# DOCK9 – Dedicator of cytokinesis 9 in Sus scrofa [A0A287AVY9]

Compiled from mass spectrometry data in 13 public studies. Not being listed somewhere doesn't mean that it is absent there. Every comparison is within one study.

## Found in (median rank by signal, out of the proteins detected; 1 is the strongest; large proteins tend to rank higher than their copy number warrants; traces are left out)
- artery; no. 240 of 2100 (1 study)
- endometrium; no. 1600 of 5100 (1 study)
- cerebral cortex; no. 1700 of 4600 (1 study)
- anterior pituitary cells; no. 2000 of 6400 (1 study)
- lung lower lobe; no. 1500 of 3200 (1 study)
- lung; no. 1800 of 4600 (1 study)
- lung; no. 2100 of 6100 (1 study)
- caudate nucleus; no. 2000 of 5100 (1 study)
- pancreatic ductal organoids; no. 2600 of 8300 (1 study)
- cecum; no. 1700 of 3500 (1 study)
- lung upper lobe; no. 1600 of 2900 (1 study)
- right atrium; no. 2800 of 5200 (1 study)
- left atrium; no. 2900 of 5200 (1 study)
- right ventricle; no. 2800 of 5000 (1 study)
- pituitary gland; no. 3400 of 6400 (1 study)
- left ventricle; no. 3000 of 5000 (1 study)
- longissimus dorsi muscle; no. 3100 of 5100 (1 study)
- pancreas; no. 4000 of 6000 (1 study)

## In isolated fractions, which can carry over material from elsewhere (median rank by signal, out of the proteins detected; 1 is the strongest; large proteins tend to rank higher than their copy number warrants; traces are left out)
- artery, decellularized extracellular matrix; no. 560 of 2400 (1 study)